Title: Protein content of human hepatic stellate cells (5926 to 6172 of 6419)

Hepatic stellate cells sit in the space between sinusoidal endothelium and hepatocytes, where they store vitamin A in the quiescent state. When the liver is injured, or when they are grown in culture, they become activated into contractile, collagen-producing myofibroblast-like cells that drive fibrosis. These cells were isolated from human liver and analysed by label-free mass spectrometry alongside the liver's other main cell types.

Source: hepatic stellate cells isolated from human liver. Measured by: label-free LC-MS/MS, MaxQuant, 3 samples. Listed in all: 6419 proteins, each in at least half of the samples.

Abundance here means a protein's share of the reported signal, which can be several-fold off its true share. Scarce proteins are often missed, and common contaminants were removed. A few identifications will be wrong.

5926. ADAM19, Disintegrin and metalloproteinase domain-containing protein 19  1.4 ppm
5927. MICU3, Calcium uptake protein 3, mitochondrial  1.4 ppm, found in 2 of 3
5928. FAM174A, Membrane protein FAM174A  1.4 ppm
5929. JUND, Transcription factor JunD  1.4 ppm, found in 2 of 3
5930. LIMS2, LIM and senescent cell antigen-like-containing domain protein 2  1.3 ppm
5931. CHST3, Carbohydrate sulfotransferase 3  1.3 ppm
5932. NEDD4L, E3 ubiquitin-protein ligase NEDD4-like  1.3 ppm
5933. ZNF629, Zinc finger protein 629  1.3 ppm, found in 2 of 3
5934. ZNG1A/ZNG1B/ZNG1E/…, Zinc-regulated GTPase metalloprotein activator 1A  1.3 ppm, found in 2 of 3
5935. CISD3, CDGSH iron-sulfur domain-containing protein 3, mitochondrial  1.3 ppm
5936. SPATA18, Mitochondria-eating protein  1.3 ppm
5937. TRPC4AP, Short transient receptor potential channel 4-associated protein  1.3 ppm
5938. ATR, Serine/threonine-protein kinase ATR  1.3 ppm
5939. TMEM35B, Transmembrane protein 35B  1.3 ppm, found in 2 of 3
5940. PHKA2, Phosphorylase b kinase regulatory subunit alpha, liver isoform  1.3 ppm, found in 2 of 3
5941. KBTBD2, Kelch repeat and BTB domain-containing protein 2  1.3 ppm
5942. SULF2, Extracellular sulfatase Sulf-2  1.3 ppm, found in 2 of 3
5943. SLC25A35, Solute carrier family 25 member 35  1.3 ppm
5944. ZMAT2, Zinc finger matrin-type protein 2  1.3 ppm
5945. TMEM260, Protein O-mannosyl-transferase TMEM260  1.3 ppm
5946. DAB2IP, Disabled homolog 2-interacting protein  1.3 ppm, found in 2 of 3
5947. CNNM2, Metal transporter CNNM2  1.3 ppm, found in 2 of 3
5948. AKTIP, AKT-interacting protein  1.3 ppm, found in 2 of 3
5949. ATP10D, Phospholipid-transporting ATPase VD  1.3 ppm, found in 2 of 3
5950. ZER1, Protein zer-1 homolog  1.3 ppm
5951. NCALD, Neurocalcin-delta  1.3 ppm, found in 2 of 3
5952. DUSP12, Dual specificity protein phosphatase 12  1.3 ppm, found in 2 of 3
5953. CYB5R2, NADH-cytochrome b5 reductase 2  1.3 ppm, found in 2 of 3
5954. CLCN6, H(+)/Cl(-) exchange transporter 6  1.3 ppm
5955. CCDC32, Coiled-coil domain-containing protein 32  1.3 ppm, found in 2 of 3
5956. TUSC1, Tumor suppressor candidate gene 1 protein  1.3 ppm, found in 2 of 3
5957. RFX1, MHC class II regulatory factor RFX1  1.3 ppm
5958. PRPF39, Pre-mRNA-processing factor 39  1.3 ppm, found in 2 of 3
5959. NELFE, Negative elongation factor E  1.3 ppm, found in 2 of 3
5960. MAPK9/MAPK10, Mitogen-activated protein kinase 9  1.3 ppm, found in 2 of 3
5961. RCE1, CAAX prenyl protease 2  1.3 ppm, found in 2 of 3
5962. KLHL42, Kelch-like protein 42  1.3 ppm
5963. ANKRD28, Serine/threonine-protein phosphatase 6 regulatory ankyrin repeat subunit A  1.3 ppm
5964. TANC2, Protein TANC2  1.3 ppm
5965. SMG5, Nonsense-mediated mRNA decay factor SMG5  1.3 ppm
5966. TTC7A, Tetratricopeptide repeat protein 7A  1.3 ppm, found in 2 of 3
5967. VPS37C, Vacuolar protein sorting-associated protein 37C  1.3 ppm
5968. C3orf33, Protein C3orf33  1.3 ppm
5969. CNNM4, Metal transporter CNNM4  1.3 ppm
5970. PLEKHB2, Pleckstrin homology domain-containing family B member 2  1.3 ppm, found in 2 of 3
5971. HCFC2, Host cell factor 2  1.3 ppm
5972. DNAJC21, DnaJ homolog subfamily C member 21  1.3 ppm, found in 2 of 3
5973. DYNC1I1, Cytoplasmic dynein 1 intermediate chain 1  1.3 ppm, found in 2 of 3
5974. OGFOD1, Prolyl 3-hydroxylase OGFOD1  1.3 ppm, found in 2 of 3
5975. SORBS1, Sorbin and SH3 domain-containing protein 1  1.3 ppm, found in 2 of 3
5976. JMJD8, JmjC domain-containing protein 8  1.3 ppm, found in 2 of 3
5977. INPP5F, Phosphatidylinositide phosphatase SAC2  1.3 ppm, found in 2 of 3
5978. KCNN1, Small conductance calcium-activated potassium channel protein 1  1.3 ppm, found in 2 of 3
5979. RBM33, RNA-binding protein 33  1.3 ppm
5980. PDE8A, High affinity cAMP-specific and IBMX-insensitive 3',5'-cyclic phosphodiesterase 8A  1.3 ppm
5981. SAA4, Serum amyloid A-4 protein  1.2 ppm, found in 2 of 3
5982. SEMA4C, Semaphorin-4C  1.2 ppm, found in 2 of 3
5983. JMJD6, Bifunctional arginine demethylase and lysyl-hydroxylase JMJD6  1.2 ppm, found in 2 of 3
5984. DOCK4, Dedicator of cytokinesis protein 4  1.2 ppm
5985. DCP2, m7GpppN-mRNA hydrolase  1.2 ppm, found in 2 of 3
5986. FBXW9, F-box/WD repeat-containing protein 9  1.2 ppm, found in 2 of 3
5987. SPINT2, Kunitz-type protease inhibitor 2  1.2 ppm, found in 2 of 3
5988. PI4K2B, Phosphatidylinositol 4-kinase type 2-beta  1.2 ppm, found in 2 of 3
5989. PTEN, Phosphatidylinositol 3,4,5-trisphosphate 3-phosphatase and dual-specificity protein phosphatase PTEN  1.2 ppm, found in 2 of 3
5990. ETS1, Protein C-ets-1  1.2 ppm, found in 2 of 3
5991. ARMC6, Armadillo repeat-containing protein 6  1.2 ppm, found in 2 of 3
5992. DENND4A, C-myc promoter-binding protein  1.2 ppm
5993. EPB41L5, Band 4.1-like protein 5  1.2 ppm, found in 2 of 3
5994. TCTA, T-cell leukemia translocation-altered gene protein  1.2 ppm
5995. CYB5D2, Neuferricin  1.2 ppm, found in 2 of 3
5996. TINAGL1, Tubulointerstitial nephritis antigen-like  1.2 ppm, found in 2 of 3
5997. CIAO3, Cytosolic iron-sulfur assembly component 3  1.2 ppm
5998. MSRA, Mitochondrial peptide methionine sulfoxide reductase  1.2 ppm, found in 2 of 3
5999. DCP1B, mRNA-decapping enzyme 1B  1.2 ppm
6000. CTU1, Cytoplasmic tRNA 2-thiolation protein 1  1.2 ppm
6001. PPP2R1B, Serine/threonine-protein phosphatase 2A 65 kDa regulatory subunit A beta isoform  1.2 ppm, found in 2 of 3
6002. INTS12, Integrator complex subunit 12  1.2 ppm
6003. BBS2, BBSome complex member BBS2  1.2 ppm, found in 2 of 3
6004. TBC1D22B, TBC1 domain family member 22B  1.2 ppm, found in 2 of 3
6005. VPS13B, Intermembrane lipid transfer protein VPS13B  1.2 ppm
6006. DMXL2, DmX-like protein 2  1.2 ppm, found in 2 of 3
6007. RCCD1, RCC1 domain-containing protein 1  1.2 ppm, found in 2 of 3
6008. RPP14, Ribonuclease P protein subunit p14  1.2 ppm, found in 2 of 3
6009. PRPF18, Pre-mRNA-splicing factor 18  1.2 ppm
6010. PHETA1, Sesquipedalian-1  1.2 ppm, found in 2 of 3
6011. PTOV1, Prostate tumor-overexpressed gene 1 protein  1.2 ppm
6012. STK16, Serine/threonine-protein kinase 16  1.2 ppm
6013. MT2A/MT1X/MT1G, Metallothionein-2  1.2 ppm
6014. COQ2, 4-hydroxybenzoate polyprenyltransferase, mitochondrial  1.2 ppm
6015. TANGO6, Transport and Golgi organization protein 6 homolog  1.2 ppm, found in 2 of 3
6016. FURIN, Furin  1.2 ppm, found in 2 of 3
6017. MAP2K4, Dual specificity mitogen-activated protein kinase kinase 4  1.2 ppm, found in 2 of 3
6018. ATXN1, Ataxin-1  1.2 ppm, found in 2 of 3
6019. PFKFB3, 6-phosphofructo-2-kinase/fructose-2,6-bisphosphatase 3  1.2 ppm
6020. CD109, CD109 antigen  1.2 ppm, found in 2 of 3
6021. MTHFR, Methylenetetrahydrofolate reductase (NADPH)  1.2 ppm, found in 2 of 3
6022. EIF2D, Eukaryotic translation initiation factor 2D  1.2 ppm, found in 2 of 3
6023. SLC39A3, Zinc transporter ZIP3  1.2 ppm, found in 2 of 3
6024. RALGAPA2, Ral GTPase-activating protein subunit alpha-2  1.2 ppm
6025. MYO19, Unconventional myosin-XIX  1.2 ppm, found in 2 of 3
6026. RPRD1A, Regulation of nuclear pre-mRNA domain-containing protein 1A  1.2 ppm, found in 2 of 3
6027. LDLRAP1, Low density lipoprotein receptor adapter protein 1  1.2 ppm
6028. ASF1A, Histone chaperone ASF1A  1.2 ppm, found in 2 of 3
6029. DGKZ, Diacylglycerol kinase zeta  1.2 ppm, found in 2 of 3
6030. ALPK2, Alpha-protein kinase 2  1.2 ppm, found in 2 of 3
6031. AKAP11, A-kinase anchor protein 11  1.2 ppm
6032. SIRT6, NAD-dependent protein deacylase sirtuin-6  1.2 ppm, found in 2 of 3
6033. TCF4, Transcription factor 4  1.2 ppm
6034. NDST2, Bifunctional heparan sulfate N-deacetylase/N-sulfotransferase 2  1.2 ppm, found in 2 of 3
6035. PITPNM1, Membrane-associated phosphatidylinositol transfer protein 1  1.1 ppm
6036. SDK2, Protein sidekick-2  1.1 ppm, found in 2 of 3
6037. RAI1, Retinoic acid-induced protein 1  1.1 ppm, found in 2 of 3
6038. ZHX2, Zinc fingers and homeoboxes protein 2  1.1 ppm
6039. RRM2, Ribonucleoside-diphosphate reductase subunit M2  1.1 ppm, found in 2 of 3
6040. STON1, Stonin-1  1.1 ppm
6041. RNF7, RING-box protein 2  1.1 ppm, found in 2 of 3
6042. COA7, Cytochrome c oxidase assembly factor 7  1.1 ppm
6043. PCBP4, Poly(rC)-binding protein 4  1.1 ppm, found in 2 of 3
6044. PPM1B, Protein phosphatase 1B  1.1 ppm, found in 2 of 3
6045. PLEKHA2, Pleckstrin homology domain-containing family A member 2  1.1 ppm, found in 2 of 3
6046. COMTD1, Catechol O-methyltransferase domain-containing protein 1  1.1 ppm, found in 2 of 3
6047. TP53BP2, Apoptosis-stimulating of p53 protein 2  1.1 ppm, found in 2 of 3
6048. CLASRP, CLK4-associating serine/arginine rich protein  1.1 ppm, found in 2 of 3
6049. SZT2, KICSTOR complex protein SZT2  1.1 ppm
6050. RBMXL1, RNA binding motif protein, X-linked-like-1  1.1 ppm, found in 2 of 3
6051. TNRC6B, Trinucleotide repeat-containing gene 6B protein  1.1 ppm
6052. TMEM184B, Transmembrane protein 184B  1.1 ppm
6053. THBS4, Thrombospondin-4  1.1 ppm, found in 2 of 3
6054. FAM98C, Protein FAM98C  1.1 ppm, found in 2 of 3
6055. ARHGEF28, Rho guanine nucleotide exchange factor 28  1.1 ppm, found in 2 of 3
6056. TSPAN10, Tetraspanin-10  1.1 ppm, found in 2 of 3
6057. CAND2, Cullin-associated NEDD8-dissociated protein 2  1.1 ppm, found in 2 of 3
6058. DCUN1D5, DCN1-like protein 5  1.1 ppm, found in 2 of 3
6059. TMEM176A, Transmembrane protein 176A  1.1 ppm, found in 2 of 3
6060. FAM241A, Uncharacterized protein FAM241A  1.1 ppm, found in 2 of 3
6061. WIPF2, WAS/WASL-interacting protein family member 2  1.1 ppm, found in 2 of 3
6062. APBB1, Amyloid beta precursor protein binding family B member 1  1.1 ppm
6063. RFK, Riboflavin kinase  1.1 ppm, found in 2 of 3
6064. DPH5, Diphthine methyl ester synthase  1.1 ppm, found in 2 of 3
6065. INTS9, Integrator complex subunit 9  1.1 ppm
6066. PHRF1, PHD and RING finger domain-containing protein 1  1.1 ppm
6067. FAM219B, Protein FAM219B  1.1 ppm
6068. MRGBP, MRG/MORF4L-binding protein  1.1 ppm
6069. CDAN1, Codanin-1  1.1 ppm
6070. SSBP4/SSBP3/SSBP2, Single-stranded DNA-binding protein 4  1.1 ppm
6071. PIH1D1, PIH1 domain-containing protein 1  1.1 ppm, found in 2 of 3
6072. GALK2, N-acetylgalactosamine kinase  1.1 ppm, found in 2 of 3
6073. MAP3K4, Mitogen-activated protein kinase kinase kinase 4  1.1 ppm, found in 2 of 3
6074. MED6, Mediator of RNA polymerase II transcription subunit 6  1.1 ppm, found in 2 of 3
6075. SDC3, Syndecan-3  1.1 ppm, found in 2 of 3
6076. FAM89B, Leucine repeat adapter protein 25  1.1 ppm, found in 2 of 3
6077. RIOX2, Ribosomal oxygenase 2  1.1 ppm, found in 2 of 3
6078. GGACT, Gamma-glutamylaminecyclotransferase  1.1 ppm, found in 2 of 3
6079. PDCD2L, Programmed cell death protein 2-like  1.1 ppm, found in 2 of 3
6080. NCOA6, Nuclear receptor coactivator 6  1.1 ppm
6081. ZNF787, Zinc finger protein 787  1.1 ppm, found in 2 of 3
6082. ALAS1, 5-aminolevulinate synthase, non-specific, mitochondrial  1.1 ppm, found in 2 of 3
6083. MINDY3, Ubiquitin carboxyl-terminal hydrolase MINDY-3  1.1 ppm
6084. PTPRB, Receptor-type tyrosine-protein phosphatase beta  1.1 ppm, found in 2 of 3
6085. PACC1, Proton-activated chloride channel  1.1 ppm
6086. OXSM, 3-oxoacyl-[acyl-carrier-protein] synthase, mitochondrial  1.1 ppm, found in 2 of 3
6087. NMRAL1, NmrA-like family domain-containing protein 1  1.1 ppm, found in 2 of 3
6088. RNASET2, Ribonuclease T2  1 ppm
6089. MTM1, Myotubularin  1 ppm, found in 2 of 3
6090. DDO, D-aspartate oxidase  1 ppm, found in 2 of 3
6091. TLE1/TLE4, Transducin-like enhancer protein 1  1 ppm, found in 2 of 3
6092. PIGQ, Phosphatidylinositol N-acetylglucosaminyltransferase subunit Q  1 ppm, found in 2 of 3
6093. TMEM171, Transmembrane protein 171  1 ppm, found in 2 of 3
6094. GBP4, Guanylate-binding protein 4  1 ppm, found in 2 of 3
6095. GK2, Glycerol kinase 2  1 ppm, found in 2 of 3
6096. RAB11A, Ras-related protein Rab-11A  1 ppm, found in 2 of 3
6097. ATAT1, Alpha-tubulin N-acetyltransferase 1  1 ppm
6098. DAP, Death-associated protein 1  1 ppm, found in 2 of 3
6099. SETX, Probable helicase senataxin  1 ppm, found in 2 of 3
6100. RALGPS2, Ras-specific guanine nucleotide-releasing factor RalGPS2  1 ppm, found in 2 of 3
6101. USP40, Ubiquitin carboxyl-terminal hydrolase 40  1 ppm
6102. CCDC97, Coiled-coil domain-containing protein 97  1 ppm
6103. ACAP3, Arf-GAP with coiled-coil, ANK repeat and PH domain-containing protein 3  1 ppm
6104. TMEM233, Transmembrane protein 233  1 ppm
6105. SNCG, Gamma-synuclein  1 ppm, found in 2 of 3
6106. HLTF, Helicase-like transcription factor  1 ppm, found in 2 of 3
6107. ZNF185, Zinc finger protein 185  1 ppm, found in 2 of 3
6108. SYT11, Synaptotagmin-11  1 ppm
6109. HAUS2, HAUS augmin-like complex subunit 2  1 ppm, found in 2 of 3
6110. DVL2, Segment polarity protein dishevelled homolog DVL-2  1 ppm, found in 2 of 3
6111. TMEM39B, Transmembrane protein 39B  1 ppm, found in 2 of 3
6112. CDC123, Translation initiation factor eIF2 assembly protein  1 ppm, found in 2 of 3
6113. DROSHA, Ribonuclease 3  1 ppm, found in 2 of 3
6114. SERPINB10, Serpin B10  1 ppm, found in 2 of 3
6115. UBE2F, NEDD8-conjugating enzyme UBE2F  1 ppm, found in 2 of 3
6116. LSM14B, Protein LSM14 homolog B  0.99 ppm, found in 2 of 3
6117. CRTC3, CREB-regulated transcription coactivator 3  0.99 ppm, found in 2 of 3
6118. SELENOI, Ethanolaminephosphotransferase 1  0.99 ppm, found in 2 of 3
6119. SAMD1, Sterile alpha motif domain-containing protein 1  0.99 ppm, found in 2 of 3
6120. MTFMT, Methionyl-tRNA formyltransferase, mitochondrial  0.98 ppm
6121. NUDT2, Bis(5'-nucleosyl)-tetraphosphatase [asymmetrical]  0.98 ppm, found in 2 of 3
6122. CARD6, Caspase recruitment domain-containing protein 6  0.98 ppm, found in 2 of 3
6123. TENT5A, Terminal nucleotidyltransferase 5A  0.98 ppm, found in 2 of 3
6124. CYP7B1, Cytochrome P450 7B1  0.97 ppm, found in 2 of 3
6125. UHRF1, E3 ubiquitin-protein ligase UHRF1  0.97 ppm, found in 2 of 3
6126. PUSL1, tRNA pseudouridine synthase-like 1  0.96 ppm, found in 2 of 3
6127. OLFML3, Olfactomedin-like protein 3  0.96 ppm, found in 2 of 3
6128. COX14, Cytochrome c oxidase assembly protein COX14  0.96 ppm, found in 2 of 3
6129. MAP2K7, Dual specificity mitogen-activated protein kinase kinase 7  0.96 ppm
6130. TECPR2, Tectonin beta-propeller repeat-containing protein 2  0.96 ppm, found in 2 of 3
6131. CHRAC1, Chromatin accessibility complex protein 1  0.95 ppm, found in 2 of 3
6132. H7C417, CRAL-TRIO domain-containing protein  0.95 ppm, found in 2 of 3
6133. HPS1, BLOC-3 complex member HPS1  0.95 ppm, found in 2 of 3
6134. TXNDC11, Thioredoxin domain-containing protein 11  0.95 ppm, found in 2 of 3
6135. TCTN3, Tectonic-3  0.94 ppm, found in 2 of 3
6136. HMG20B, SWI/SNF-related matrix-associated actin-dependent regulator of chromatin subfamily E member 1-related  0.94 ppm, found in 2 of 3
6137. ZNF593, Zinc finger protein 593  0.94 ppm, found in 2 of 3
6138. C1RL, Complement C1r subcomponent-like protein  0.94 ppm, found in 2 of 3
6139. MRM1, rRNA methyltransferase 1, mitochondrial  0.94 ppm, found in 2 of 3
6140. POGK, Pogo transposable element with KRAB domain  0.93 ppm, found in 2 of 3
6141. TM4SF4, Transmembrane 4 L6 family member 4  0.93 ppm, found in 2 of 3
6142. DCAF11, DDB1- and CUL4-associated factor 11  0.93 ppm, found in 2 of 3
6143. CBARP, Voltage-dependent calcium channel beta subunit-associated regulatory protein  0.93 ppm, found in 2 of 3
6144. B3GALNT1, UDP-GalNAc:beta-1,3-N-acetylgalactosaminyltransferase 1  0.93 ppm, found in 2 of 3
6145. NDUFAF6, NADH dehydrogenase (ubiquinone) complex I, assembly factor 6  0.92 ppm, found in 2 of 3
6146. VPS37B, Vacuolar protein sorting-associated protein 37B  0.92 ppm
6147. MTERF4, Transcription termination factor 4, mitochondrial  0.92 ppm, found in 2 of 3
6148. EPHB3, Ephrin type-B receptor 3  0.92 ppm, found in 2 of 3
6149. ZNF281, Zinc finger protein 281  0.92 ppm, found in 2 of 3
6150. MITD1, MIT domain-containing protein 1  0.92 ppm, found in 2 of 3
6151. KIF13B, Kinesin-like protein KIF13B  0.91 ppm, found in 2 of 3
6152. MED29, Mediator of RNA polymerase II transcription subunit 29  0.91 ppm, found in 2 of 3
6153. HHIPL1, HHIP-like protein 1  0.91 ppm, found in 2 of 3
6154. ACP6, Lysophosphatidic acid phosphatase type 6  0.91 ppm, found in 2 of 3
6155. COBLL1, Cordon-bleu protein-like 1  0.91 ppm, found in 2 of 3
6156. MFSD8, Major facilitator superfamily domain-containing protein 8  0.9 ppm, found in 2 of 3
6157. ATG13, Autophagy-related protein 13  0.9 ppm, found in 2 of 3
6158. STXBP4, Syntaxin-binding protein 4  0.9 ppm
6159. HAUS5, HAUS augmin-like complex subunit 5  0.9 ppm, found in 2 of 3
6160. MADD, MAP kinase-activating death domain protein  0.9 ppm, found in 2 of 3
6161. WDTC1, WD and tetratricopeptide repeats protein 1  0.9 ppm, found in 2 of 3
6162. HYAL2, Hyaluronidase-2  0.9 ppm, found in 2 of 3
6163. MACO1, Macoilin  0.89 ppm, found in 2 of 3
6164. MZT1, Mitotic-spindle organizing protein 1  0.89 ppm, found in 2 of 3
6165. ID3, DNA-binding protein inhibitor ID-3  0.89 ppm, found in 2 of 3
6166. SNX29, Sorting nexin-29  0.89 ppm, found in 2 of 3
6167. PRKAR1B, cAMP-dependent protein kinase type I-beta regulatory subunit  0.89 ppm
6168. IKBKE, Inhibitor of nuclear factor kappa-B kinase subunit epsilon  0.89 ppm, found in 2 of 3
6169. ZBTB4, Zinc finger and BTB domain-containing protein 4  0.89 ppm
6170. SIK3, Serine/threonine-protein kinase SIK3  0.89 ppm, found in 2 of 3
6171. CXXC1, CXXC-type zinc finger protein 1  0.89 ppm
6172. DPP8, Dipeptidyl peptidase 8  0.89 ppm, found in 2 of 3